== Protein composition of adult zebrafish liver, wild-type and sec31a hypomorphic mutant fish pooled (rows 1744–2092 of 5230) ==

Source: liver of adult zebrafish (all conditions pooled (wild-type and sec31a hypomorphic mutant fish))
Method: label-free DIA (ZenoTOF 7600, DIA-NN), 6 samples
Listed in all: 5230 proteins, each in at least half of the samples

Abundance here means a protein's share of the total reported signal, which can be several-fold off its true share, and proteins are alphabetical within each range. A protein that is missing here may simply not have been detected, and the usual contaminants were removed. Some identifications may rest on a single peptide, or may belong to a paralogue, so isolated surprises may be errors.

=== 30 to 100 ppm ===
symbol	name
aarsd1	Alanyl-tRNA editing protein Aarsd1
abcf1	ATP-binding cassette sub-family F member 1
abhd16a	Bat5l protein
abhd6a	acylglycerol lipase
acaca	acetyl-CoA carboxylase
acsl1b	Long-chain-fatty-acid--CoA ligase
acss3	Acyl-CoA synthetase short-chain family member 3, mitochondrial
adss2	
afdna	Afadin
ago3	Protein argonaute-3
ahcyl2b	Adenosylhomocysteinase-like 2b
akap12b	A kinase (PRKA) anchor protein 12b
akr1b1.2	aldose reductase
alg11	GDP-Man:Man(3)GlcNAc(2)-PP-Dol alpha-1,2-mannosyltransferase
alpl	Alkaline phosphatase
amotl2a	Angiomotin-like 2a
ampd3b	AMP deaminase
Ap1m1	
apcs	Pentraxin family member
apoba	Apolipoprotein B-100
aqp8a.1	Aqp8a protein
arb2a	Cotranscriptional regulator ARB2A homolog
arf6b	ADP-ribosylation factor 6
arg2	Arginase
arhgap35a	Rho GTPase-activating protein 35
arl6ip5b	PRA1 family protein
arl8bb	ADP-ribosylation factor-like 8Bb
arpc5a	Actin-related protein 2/3 complex subunit 5
asah1b	Acid ceramidase
asrgl1	Isoaspartyl peptidase/L-asparaginase
atl2	Atl2 protein
atp11c	Phospholipid-transporting ATPase
atp13a1	Endoplasmic reticulum transmembrane helix translocase
atp6v1ab	H(+)-transporting two-sector ATPase
atp6v1g1	V-type proton ATPase subunit G
bat1	
bcat1	
bcl2l1	Bcl-2-like protein 1
bla	
btf3l4	Transcription factor BTF3 homolog 4
bysl	Bystin
c6ast3	Metalloendopeptidase
c8a	Complement component 8, alpha polypeptide
camk2b1	calcium/calmodulin-dependent protein kinase
capn1a	Calpain-1 catalytic subunit
capns1b	Calpain small subunit 1b isoform X1
caprin1b	Caprin-1b isoform X2
capza1	
cbln5	Cerebellin 5
cbln8	Cerebellin 8
cbr4	Carbonyl reductase family member 4
ccdc93	Coiled-coil domain-containing protein 93
cd68	Macrosialin
cdc37	Hsp90 co-chaperone Cdc37
cdc42	Cell division control protein 42 homolog
cdc5l	Cell division cycle 5-like protein
cdipt	CDP-diacylglycerol--inositol 3-phosphatidyltransferase
cel.1	Carboxylic ester hydrolase
cel.2	
cept1a	Choline/ethanolaminephosphotransferase 1
ces2	
clic4	Chloride intracellular channel 4
clint1a	Clathrin interactor 1a
cltb	Clathrin light chain
cluh	Clustered mitochondria protein homolog
cnpy3	Protein canopy homolog 3
cops3	COP9 signalosome complex subunit 3
coq8a	Atypical kinase COQ8A, mitochondrial
cox6a2	Cytochrome c oxidase subunit
cox6b2	Cytochrome c oxidase subunit
cox7a2b	Cytochrome c oxidase subunit 7A2, mitochondrial
cp	ferroxidase
cpa5	Carboxypeptidase A1
cpsf6	Cleavage and polyadenylation specificity factor subunit 6
crip3	Cysteine-rich protein 3
crkl	Crk-like protein
csk	Tyrosine-protein kinase
cthl	Cystathionine gamma-lyase
cyb5r3	NADH-cytochrome b5 reductase
cyfip1	Cytoplasmic FMR1-interacting protein 1 homolog
cyp1d1	Cytochrome P450 1A
cyp27a1.1	Cytochrome P450, family 27, subfamily A, polypeptide 7
cyp2aa11	
cyp2aa6	Cytochrome P450 2AA6
cyp2k17	Cytochrome P450 2K17
cyp2p10	Cytochrome P450 2P10
dao.2	D-amino-acid oxidase
dbnlb	Drebrin-like b
dcps	m7GpppX diphosphatase
dctn1a	Dynactin subunit 1
ddi2	Protein DDI1 homolog 2
ddx27	RNA helicase
ddx42	ATP-dependent RNA helicase DDX42
ddx54	ATP-dependent RNA helicase DDX54
dhrs13l1	Dehydrogenase/reductase (SDR family) member 13-like 1
dhx32a	Putative pre-mRNA-splicing factor ATP-dependent RNA helicase DHX32
dnajb11	DnaJ homolog subfamily B member 11
dnajc11	
dnajc8	DnaJ homolog subfamily C member 8
dnm2b	dynamin GTPase
dspa	Desmoplakin-A
dus3l	tRNA-dihydrouridine(47) synthase [NAD(P)(+)]
dye	Nuclear pore complex protein Nup93
dync1li2	Dynein light intermediate chain
E2F4	
eftud2	116 kDa U5 small nuclear ribonucleoprotein component
eif1	Eukaryotic translation initiation factor 1
eif2b1	Translation initiation factor eIF2B subunit alpha
eif2b5	Translation initiation factor eIF2B subunit epsilon
eif4g2b	Eukaryotic translation initiation factor 4 gamma 2
eif6	Eukaryotic translation initiation factor 6
emc1	ER membrane protein complex subunit 1
enosf1	Mitochondrial enolase superfamily member 1
epb41	
erlin2	Erlin-2
erp27	
exoc4	Exocyst complex component Sec8
exoc6b	Exocyst complex component
fabp2	Fatty acid-binding protein, intestinal
fads2	Acyl-CoA 6-desaturase
fam136a	Protein FAM136A
ftsj3	pre-rRNA processing protein FTSJ3
fuca1.1	Alpha-L-fucosidase
gaa2	Lysosomal alpha-glucosidase isoform X3
gale	UDP-glucose 4-epimerase
gapdh-2	Glyceraldehyde-3-phosphate dehydrogenase 2
gart	Trifunctional purine biosynthetic protein adenosine-3
gbp1	Guanylate-binding protein 1
gclc	Glutamate--cysteine ligase
gde1	Glycerophosphodiester phosphodiesterase 1
ggt5b	Glutathione hydrolase
gosr2	Golgi SNAP receptor complex member 2
gphna	Gephyrin
gss	Glutathione synthetase
gusb	Beta-glucuronidase
hebp2	Heme-binding protein 2
helz2b	3'-5' exoribonuclease HELZ2
hmgb1b	High mobility group box 1b
hmox2a	Heme oxygenase
hnrnpr	Heterogeneous nuclear ribonucleoprotein R
hnrnpua	Heterogeneous nuclear ribonucleoprotein U isoform X2
hsd11b1lb	Hydroxysteroid (11-beta) dehydrogenase 1-like b
hsd17b14	17-beta-hydroxysteroid dehydrogenase 14
hspb1	Heat shock protein beta-1
hyal1	Hyaluronidase
igf2bp2b	Insulin-like growth factor 2 mRNA-binding protein 2b
ilk	Scaffold protein ILK
impdh1b	Inosine-5'-monophosphate dehydrogenase 1b
kif13ba	Kinesin-like protein KIF13B isoform X1
lbr	Delta(14)-sterol reductase LBR
lhpp	Phospholysine phosphohistidine inorganic pyrophosphate phosphatase
LOC100536726	
LOC108182745	
LOC110437735	
LOC559107	Lactase
LOC561325	Thiosulfate sulfurtransferase/rhodanese-like domain-containing protein 1
lpgat1	Acyl-CoA:lysophosphatidylglycerol acyltransferase 1
lrpprc	Leucine-rich PPR motif-containing protein, mitochondrial
lum	Lumican
lxn	Latexin precursor
lygl1	Lysozyme g
lyplal1	palmitoyl-protein hydrolase
map2k4a	mitogen-activated protein kinase kinase
mapk3	Mitogen-activated protein kinase
mapkapk2a	non-specific serine/threonine protein kinase
mcts1	Malignant T-cell-amplified sequence 1
mia3	Transport and Golgi organization protein 1 homolog
mink1	non-specific serine/threonine protein kinase
mix23	Protein MIX23
mmaa	Methylmalonic aciduria type A protein, mitochondrial
mno	
mospd2	Motile sperm domain-containing 2
mri1	Methylthioribose-1-phosphate isomerase
mrpl27	Large ribosomal subunit protein bL27m
mrps22	28S ribosomal protein S22, mitochondrial
mrps23	Small ribosomal subunit protein mS23
mt-nd5	NADH-ubiquinone oxidoreductase chain 5
mt-nd6	NADH-ubiquinone oxidoreductase chain 6
mtap	S-methyl-5'-thioadenosine phosphorylase
mtfp1	Mitochondrial fission process protein 1
mtr	Methionine synthase
mtrex	Exosome RNA helicase MTR4
myh9a	Myosin-9
naa15a	N-alpha-acetyltransferase 15, NatA auxiliary subunit a
nap1l4a	Nucleosome assembly protein 1-like 4a
ncalda	Neurocalcin-delta A
ndufa12	NADH dehydrogenase [ubiquinone] 1 alpha subcomplex subunit 12
ndufb7	NADH dehydrogenase [ubiquinone] 1 beta subcomplex subunit 7
neil1	Endonuclease 8-like 1
nenf	Nenf protein
nop10	H/ACA ribonucleoprotein complex subunit 3
npc1	NPC intracellular cholesterol transporter 1 precursor
npc2	NPC intracellular cholesterol transporter 2
nucb1	Nucleobindin-1
nudc	Nuclear migration protein nudC
nudt2	Bis(5'-nucleosyl)-tetraphosphatase [asymmetrical]
nup98	Nuclear pore complex protein Nup98-Nup96
ogal	protein O-GlcNAcase
oma1	Metalloendopeptidase OMA1, mitochondrial
os9	Endoplasmic reticulum lectin
ostc	Oligosaccharyltransferase complex subunit ostc
ostf1	Osteoclast-stimulating factor 1
oxsr1a	non-specific serine/threonine protein kinase
padi2	protein-arginine deiminase
parp1	Poly [ADP-ribose] polymerase 1
pbxip1a	Uncharacterized protein pbxip1a isoform X1
pdlim1	PDZ and LIM domain 1 (Elfin)
pdp1	[Pyruvate dehydrogenase [acetyl-transferring]]-phosphatase 1, mitochondrial
pex14	Peroxisomal membrane protein PEX14
pex16	Peroxisomal membrane protein PEX16
pfdn4	Prefoldin subunit 4
pfdn5	Prefoldin subunit 5
pgam2	Phosphoglycerate mutase
phf5a	MCG1346-like protein
phkb	Phosphorylase b kinase regulatory subunit
pin1	Peptidyl-prolyl cis-trans isomerase
pmpca	Mitochondrial-processing peptidase subunit alpha
polr1c	DNA-directed RNA polymerases I and III subunit RPAC1
polr2l	DNA-directed RNA polymerases I, II, and III subunit RPABC5
ppa2	
ppid	Peptidyl-prolyl cis-trans isomerase D
ppil1	Peptidyl-prolyl cis-trans isomerase
ppm1ka	protein-serine/threonine phosphatase
ppp1caa	Serine/threonine-protein phosphatase
ppp3ccb	Serine/threonine-protein phosphatase
ppp4r1	Serine/threonine-protein phosphatase 4 regulatory subunit 1
ppp5c	Serine/threonine-protein phosphatase
ppp6c	Serine/threonine-protein phosphatase
ppt1	Palmitoyl-protein thioesterase 1
praf2	PRA1 family protein
prkaa1	5'-AMP-activated protein kinase catalytic subunit alpha-1
prmt1	type I protein arginine methyltransferase
prosc	
prpf40a	Pre-mRNA-processing factor 40 homolog A
psma6l	Proteasome subunit alpha type
psmd1	26S proteasome non-ATPase regulatory subunit 1
psmd7	26S proteasome non-ATPase regulatory subunit 7
psmg2	Proteasome assembly chaperone 2
ptgr2	Prostaglandin reductase 2
pudp	Pseudouridine-5'-phosphatase
pus7	Pseudouridylate synthase 7 homolog
PXR1	
pygb	Alpha-1,4 glucan phosphorylase
pym1	Partner of Y14 and mago
rab21	Ras-related protein Rab-21
rab43	Ras-related protein Rab-43
rabif	Guanine nucleotide exchange factor MSS4
rac1b	small monomeric GTPase
rad23aa	UV excision repair protein RAD23
rad23ab	UV excision repair protein RAD23
rad50	DNA repair protein RAD50
ralbb	small monomeric GTPase
rangap1a	Ran GTPase-activating protein 1
rbm25b	RNA-binding motif protein 25b
rbm39b	RNA-binding protein 39b isoform X2
rbmx	RNA-binding motif protein, X chromosome
rbp4	Plasma retinol-binding protein II
ric8b	Chaperone Ric-8B
rnasel2	RNase 2
rnmt	mRNA cap guanine-N(7) methyltransferase
rrs1	Ribosome biogenesis regulatory protein
rtraf	RNA transcription, translation and transport factor protein
ruvbl1	RuvB-like 1
sae1	SUMO-activating enzyme subunit 1
samm50a	Sorting and assembly machinery component 50 homolog A
sbds	Ribosome maturation protein SBDS
sccpdhb	Saccharopine dehydrogenase-like oxidoreductase
scinla	Macrophage-capping protein
scrib	Protein scribble homolog
sdf2l1	Stromal cell-derived factor 2-like 1
sdr39u1	Epimerase family protein SDR39U1
selenof	Selenoprotein F
serhl	Serine hydrolase-like protein
serping1	Plasma protease C1 inhibitor precursor
sf3a3	Splicesome-associated factor 61
sf3b1	Splicing factor 3B subunit 1
sf3b3	Splicing factor 3B subunit 3
si:ch1073-205c8.4	NEDD8-conjugating enzyme UBC12
si:ch211-117n7.7	Monoacylglycerol lipase ABHD12-like
si:dkey-74k8.3	Si:dkey-74k8.3
si:dkey-91m11.5	PH_BCR_vertebrate and RhoGAP_Bcr domain-containing protein isoform X1
si:rp71-36a1.3	Uncharacterized protein si:rp71-36a1.3
slc22a2	Solute carrier family 22 member 3
slc25a11	Mitochondrial 2-oxoglutarate/malate carrier protein
slc25a12	Calcium-binding mitochondrial carrier protein Aralar1
slc25a4	ADP/ATP translocase
slc25a42	Mitochondrial coenzyme A transporter SLC25A42
slc27a1a	Arachidonate--CoA ligase
slc31a1	Copper transport protein
smap1	Stromal membrane-associated protein 1 isoform X1
smarca4a	Brahma protein-like protein 1
snrpa	U1 small nuclear ribonucleoprotein A
snrpa1	Small nuclear ribonucleoprotein polypeptide A'
snrpg	Small nuclear ribonucleoprotein G
snx5	Sorting nexin
sorbs2b	
spra	Sepiapterin reductase
spryd4	SPRY domain-containing 4
srrt	Serrate RNA effector molecule homolog
srsf11	Serine/arginine-rich splicing factor 11
stk26	non-specific serine/threonine protein kinase
stoml3a	Stomatin (EPB72)-like 3a
sult1st4	Sulfotransferase
sult6b1	Sulfotransferase 6B1
surf4	Surfeit locus protein 4
syvn1	RING-type E3 ubiquitin transferase
tapbp.1	Novel protein similar to tapasin (Tpsn)
tardbpa	TAR DNA-binding protein 43
tbxas1	Thromboxane-A synthase
tha1	Threonine aldolase 1
timm44	Mitochondrial import inner membrane translocase subunit TIM44
timm8a	Mitochondrial import inner membrane translocase subunit Tim8 A
tjp1a	Zona occludens protein 1
tmem11	Transmembrane protein 11, mitochondrial
tmem258	Dolichyl-diphosphooligosaccharide--protein glycosyltransferase subunit TMEM258
tmem30ab	Cell cycle control protein
tom1l2	
tomm20	
tomm5	Mitochondrial import receptor subunit TOM5 homolog
uba2	SUMO-activating enzyme subunit 2
uba5	Ubiquitin-like modifier-activating enzyme 5
ube2r2	E2 ubiquitin-conjugating enzyme
ube2v1	Zgc:123326
ubl4a	Ubiquitin-like protein 4A
ufc1	Ubiquitin-fold modifier-conjugating enzyme 1
ugt1b7	glucuronosyltransferase
ugt2b3	UDP-glucuronosyltransferase
unm_sa911	Guanylate-binding protein 4
upf1	Regulator of nonsense transcripts 1
uqcc2	Ubiquinol-cytochrome-c reductase complex assembly factor 2
usp7	Ubiquitin carboxyl-terminal hydrolase 7
vamp3	Vesicle-associated membrane protein 3
vps4b	vesicle-fusing ATPase
wars	Tryptophan--tRNA ligase, cytoplasmic
wasf2	Wiskott-Aldrich syndrome protein family member
wu:fi37e09	Uncharacterized protein wu:fi37e09 isoform X1
wu:fj81e10	
yes1	Tyrosine-protein kinase yes
ykt6	Synaptobrevin homolog YKT6
zfr2	Zinc finger RNA-binding protein
zgc:136333	Uncharacterized protein isoform X1
zgc:173594	Ferritin
zgc:56235	Non-selective voltage-gated ion channel VDAC3
zgc:64002	Uncharacterized protein LOC393330
zgc:65873	UPF0690 protein C1orf52 homolog
zgc:77262	RNA-binding protein 14
zgc:77938	Alcohol dehydrogenase 6
znf207a	BUB3-interacting and GLEBS motif-containing protein ZNF207a isoform X1
znf622	Cytoplasmic 60S subunit biogenesis factor ZNF622